Title: Mus musculus Pgcka1 (PDCD10 and GCKIII kinases-associated protein 1)

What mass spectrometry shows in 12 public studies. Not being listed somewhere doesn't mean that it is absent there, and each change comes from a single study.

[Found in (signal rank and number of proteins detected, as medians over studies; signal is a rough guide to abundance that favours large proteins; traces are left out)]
  liver: no. 3800 of 6500 (4 studies, 1100 to 5900)
  hepatocytes: no. 3900 of 5900 (2 studies, 2400 to 5400)
  MIN6 cells: no. 4800 of 8300 (1 study)
  microglia: no. 4400 of 6800 (4 studies, 3700 to 6100)

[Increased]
  CRM12 C. rodentium-attached cells (6 dpi) vs uninfected, in EpCAM+ colonic epithelial cells sorted from distal colon of C57BL/6 mice: 1.4× (n=3)

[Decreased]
  APP NL-G-F knock-in vs wild type, 12 months old, in CD11b-positive microglia isolated from cerebrum of mice: 1.8× (n=3)
  24 h 2D culture of primary hepatocytes vs whole liver, in primary hepatocytes isolated from liver of adult male C57BL/6NTac mice and 2D-cultured vs liver of adult male C57BL/6NTac mice: 3.8× (n=8)

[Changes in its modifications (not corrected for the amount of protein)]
  S47 phosphorylation (Q99K99): norepinephrine (30 min) vs untreated, in isolated pancreatic islets of mice: 1.3× higher (n=3)